GLYMA_13G073200 Translation elongation factor EF1B beta/delta subunit guanine nucleotide exchange domain-containing protein, Glycine max

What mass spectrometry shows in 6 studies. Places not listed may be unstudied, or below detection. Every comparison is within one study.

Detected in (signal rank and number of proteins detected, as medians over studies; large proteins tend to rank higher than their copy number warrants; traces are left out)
alternative protein food  rank 200 of 4300 (1 study)
tofu  rank 130 of 1300 (1 study)
miso (microbial community with Glycine max)  rank 250 of 1200 (1 study)
tempeh (microbial community with Glycine max)  rank 310 of 1100 (1 study)
leaf  rank 490 of 1800 (4 studies, 330 to 740)
leaf (Glycine max with Tetranychus urticae)  rank 400 of 840 (1 study)

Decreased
leaves of soybean plants (Glycine max); Tetranychus urticae infestation (21 days) vs not infested: 4× (n=3)